BT_0809 (Putative lipoprotein) in Bacteroides thetaiotaomicron [Q8A9K6]

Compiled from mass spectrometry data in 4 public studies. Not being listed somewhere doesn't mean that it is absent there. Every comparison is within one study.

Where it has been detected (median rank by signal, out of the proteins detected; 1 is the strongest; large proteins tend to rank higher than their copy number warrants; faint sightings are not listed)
cultured cells (Bacteroides thetaiotaomicron with Agathobacter rectalis): #1100 of 2000 (1 study)
cultured cells: #1300 of 2100 (2 studies, 1200 to 1400)

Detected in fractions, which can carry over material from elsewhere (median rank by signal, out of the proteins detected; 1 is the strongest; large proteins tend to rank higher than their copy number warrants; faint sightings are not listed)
cultured cells, membranes: #550 of 3200 (1 study)

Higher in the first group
egg-white protein vs glucose as sole carbon source — Bacteroides thetaiotaomicron VPI-5482 cultures in minimal medium — 2.1× (n=3)